## Daphnia magna APZ42_021011 – Alpha-amylase

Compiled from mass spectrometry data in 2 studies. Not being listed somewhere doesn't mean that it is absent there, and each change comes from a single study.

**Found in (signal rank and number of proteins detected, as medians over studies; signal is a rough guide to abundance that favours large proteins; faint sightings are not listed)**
- whole organism; no. 610 of 2300 (1 study)
- gut; no. 980 of 5000 (1 study)
- whole body; no. 1100 of 4400 (1 study)

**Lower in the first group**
- whole Daphnia magna | polystyrene microplastics vs control | 1.9-fold (n=5)